TSC22D3, TSC22 domain family protein 3 in Sus scrofa [P80220]

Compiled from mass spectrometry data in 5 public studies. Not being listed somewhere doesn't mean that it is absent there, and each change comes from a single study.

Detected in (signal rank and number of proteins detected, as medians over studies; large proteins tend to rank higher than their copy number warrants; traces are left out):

- liver; #2000 of 5600 (1 study)
- pancreas; #2800 of 6900 (1 study)
- caudate nucleus; #2900 of 5100 (1 study)
- cerebral cortex; #2700 of 4600 (1 study)
- lung; #3000 of 4600 (1 study)

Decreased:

- longissimus dorsi muscle of small-body Lijiang pigs | 6 months vs 0 months old, small-body Lijiang pigs | 2.1-fold (n=3)